== PC O-20:0_20:4 ==

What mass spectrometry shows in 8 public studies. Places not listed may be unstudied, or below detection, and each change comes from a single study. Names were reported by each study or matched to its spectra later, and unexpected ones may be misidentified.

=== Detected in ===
- liver (Mus musculus) | 2 studies
- A549 cells (Homo sapiens) | 1 study
- A549 cells (Homo sapiens with Rickettsia parkeri) | 1 study
- blood plasma (Homo sapiens) | 1 study
- MIA PaCa-2 cells (Homo sapiens) | 1 study
- liver tumor (Mus musculus) | 1 study
- bone marrow-derived macrophages (Mus musculus) | 1 study
- brain (Mus musculus) | 1 study
- blood serum (Rattus norvegicus) | 1 study
- blood plasma (Rattus norvegicus) | 1 study

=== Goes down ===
- LPS plus IFNγ vs untreated — bone marrow-derived macrophages from mice — 3.6x (n=4)